Title: Mus musculus BC004004, cDNA sequence BC004004 [A0A3Q4EI31]

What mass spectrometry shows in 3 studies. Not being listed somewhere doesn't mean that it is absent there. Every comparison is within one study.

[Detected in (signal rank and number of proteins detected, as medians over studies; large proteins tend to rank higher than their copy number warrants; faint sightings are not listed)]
  cardiomyocytes | no. 2200 of 5500 (1 study)
  heart | no. 3400 of 5500 (1 study)

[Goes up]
  cultured primary mouse mast cells; IL-4 and IL-33 vs untreated: 2× (n=4)
  cultured primary mouse mast cells; IgE, IL-4 and IL-33 vs untreated: 2× (n=4)